# A0A5G2QN35 – UEV domain-containing protein in Sus scrofa

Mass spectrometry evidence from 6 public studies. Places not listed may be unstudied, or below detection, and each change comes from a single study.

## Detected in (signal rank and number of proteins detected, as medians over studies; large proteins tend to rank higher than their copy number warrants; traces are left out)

* heart left ventricle	rank 1600 of 3500 (1 study)
* lung	rank 2200 of 6100 (1 study)
* skeletal muscle	rank 1600 of 3000 (1 study)
* pancreas	rank 2500 of 6000 (1 study)
* caudate nucleus	rank 3100 of 5100 (1 study)
* anterior pituitary cells	rank 4100 of 6400 (1 study)